**LOC606414, protein disulfide-isomerase, Zea mays**

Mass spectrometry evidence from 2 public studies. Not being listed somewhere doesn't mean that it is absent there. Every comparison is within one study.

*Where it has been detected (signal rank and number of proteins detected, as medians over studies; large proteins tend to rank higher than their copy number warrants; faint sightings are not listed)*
root: rank 550 of 1100 (2 studies, 470 to 640)
leaf: rank 840 of 1500 (1 study)

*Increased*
PEG osmotic stress vs control in sensitive line [leaves of popcorn maize seedlings of the osmotic-sensitive inbred line 1877-3]: 3.5× (n=3)